**Vacuolar protein sorting-associated protein 28 homolog (Vps28) in Rattus norvegicus**

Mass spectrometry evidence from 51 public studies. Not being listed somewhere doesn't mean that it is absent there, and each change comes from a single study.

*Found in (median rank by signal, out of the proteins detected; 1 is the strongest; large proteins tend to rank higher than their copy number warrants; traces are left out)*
* C6 cells | rank 730 of 1300 (1 study)
* medial prefrontal cortex | rank 1400 of 4500 (1 study)
* INS-1E cells | rank 2200 of 10000 (1 study)
* cerebral cortex | rank 1400 of 3900 (1 study)
* spinal cord | rank 1700 of 5500 (4 studies, 410 to 3200)
* cardiomyocytes | rank 1500 of 4000 (1 study)
* NR8383 macrophages | rank 880 of 1300 (1 study)
* PC12 cells | rank 1600 of 3700 (2 studies, 1100 to 2100)
* INS-1 832/13 cells | rank 1500 of 3200 (1 study)
* visual cortex | rank 1200 of 1900 (1 study)
* heart | rank 2000 of 4400 (7 studies, 1300 to 4300)
* neurointermediate lobe of pituitary | rank 2600 of 7400 (2 studies)
* heart ventricle | rank 1400 of 2100 (1 study)
* astrocytes | rank 1900 of 3700 (1 study)
* neocortex | rank 1800 of 3300 (1 study)
* cortical neurons | rank 2200 of 4700 (1 study)
* brain | rank 1700 of 2800 (1 study)
* INS-1 cells | rank 2200 of 4600 (1 study)
* hippocampus | rank 2200 of 4800 (7 studies, 1700 to 3600)
* lung | rank 2300 of 5100 (3 studies, 1700 to 2600)
* heart left ventricle | rank 2100 of 3900 (1 study)
* spleen | rank 1800 of 2600 (1 study)
* trigeminal ganglion | rank 2400 of 4800 (1 study)
* prostate | rank 2200 of 3900 (1 study)
* bone marrow mesenchymal stromal cells | rank 3000 of 7300 (1 study)
* left atrium | rank 2600 of 5600 (1 study)
* frontal cortex | rank 2700 of 5800 (2 studies, 1700 to 3700)
* primitive heart tube | rank 3000 of 7100 (1 study)
* right ventricle | rank 2700 of 5300 (1 study)
* medial amygdala | rank 2600 of 4500 (1 study)
* testis | rank 2500 of 4200 (2 studies, 2000 to 3000)
* right atrium | rank 2900 of 5700 (1 study)
* left ventricle | rank 2900 of 5400 (1 study)
* heart primordium | rank 3400 of 7200 (1 study)
* nucleus accumbens | rank 3100 of 5900 (2 studies, 2000 to 4200)
* kidney tubules | rank 3100 of 5900 (1 study)
* glomerulus | rank 3200 of 6200 (1 study)
* NR8383 cells | rank 3400 of 6000 (1 study)
* cerebellum molecular layer | rank 3500 of 5100 (1 study)
* kidney | rank 3900 of 6200 (2 studies, 3300 to 4500)
* cultured neuronal cells | rank 4100 of 6300 (1 study)

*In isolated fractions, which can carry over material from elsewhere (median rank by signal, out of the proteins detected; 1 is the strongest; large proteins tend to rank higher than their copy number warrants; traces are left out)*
* INS-1E cells, cytoplasm | rank 1400 of 6800 (1 study)

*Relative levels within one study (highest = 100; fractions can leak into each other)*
* fractions of INS-1E cells: cytoplasm 100, whole 44, nucleus 7, membranes 5

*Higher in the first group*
* 3 days of differentiation vs undifferentiated myoblasts, in membrane-enriched fraction of rat L6 myoblast cell line differentiated into myotubes: 1.5× (n=3)
* 7-day myotubes vs undifferentiated myoblasts, in membrane-enriched fraction of rat L6 myoblast cell line differentiated into myotubes: 1.7× (n=3)

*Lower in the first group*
* Torin1 vs untreated, Fam134a/b/c triple knockout, in rat RCS chondrosarcoma cells: 1.7× (n=4)

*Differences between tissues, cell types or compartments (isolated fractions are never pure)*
* cytoplasm vs total lysate, in Rattus norvegicus INS-1E cells: 1.6× higher (n=3)
* membrane fraction vs total lysate, in Rattus norvegicus INS-1E cells: 9.4× lower (n=3)
* nucleus vs total lysate, in Rattus norvegicus INS-1E cells: 6.2× lower (n=3)